**Metabolites identified across pooled tissues of the arrowhead Sagittaria trifolia**

Sagittaria trifolia, the arrowhead, is an aquatic monocot whose starchy corms are eaten as a vegetable in East Asia. Extracts from several of its tissues were combined and profiled by untargeted liquid chromatography–tandem mass spectrometry. Compounds were named by matching their fragmentation spectra against reference libraries, which yields tentative identities for only part of the metabolome.

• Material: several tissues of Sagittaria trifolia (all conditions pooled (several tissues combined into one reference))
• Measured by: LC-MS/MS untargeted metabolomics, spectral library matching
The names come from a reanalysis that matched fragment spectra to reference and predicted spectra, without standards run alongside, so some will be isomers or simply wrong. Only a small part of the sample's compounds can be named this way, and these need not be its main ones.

• 3'-AMP
• 4-Oxododecanedioic acid
• 5'-Methylthioadenosine
• Adenine
• Ala-Ala
• Aspartic acid
• Azelaic acid
• Caffeic acid
• Caftaric acid
• Chicoric acid
• Choline
• Citramalic acid
• Citric acid
• Deoxyguanosine
• Feruloyl malate
• Feruloylputrescine
• FMN
• Glu-C8:0
• Glutamic acid
• Glutamine
• Glycerophosphocholine
• Guanine
• Guanosine
• Histidine
• Indole-3-acetyl-glutamic acid
• Isoscoparin
• Jasmonic acid
• Methionine
• N-(4-acetamidobutyl)-3-(4-hydroxy-3-methoxyphenyl)prop-2-enamide
• N-Acetylphenylalanine
• N-Acetyltryptophan
• N6-Succinyladenosine
• N6-Threonylcarbamoyladenosine
• Pantothenic acid
• Phenylacetylaspartic acid
• Phenylalanine
• Phloretin
• Phosphocholine
• Pyridoxal
• Riboflavin
• S-Methylmethionine
• Sinapaldehyde
• Sinapic acid
• Syringaldehyde
• Syringic acid
• Tartaric acid
• Tryptophan
• Tyrosine

Hydroxycinnamic acid metabolism is well represented: caffeic and sinapic acids appear alongside caffeoyl esters of tartaric acid (caftaric and chicoric acids), feruloyl malate and feruloyl amides of putrescine. The hormones jasmonic acid and the auxin conjugate indole-3-acetyl-glutamic acid were also matched, together with common amino acids, nucleosides and vitamins such as riboflavin, FMN and pantothenic acid. Each name rests on a library match in a single run, so isomers cannot be ruled out.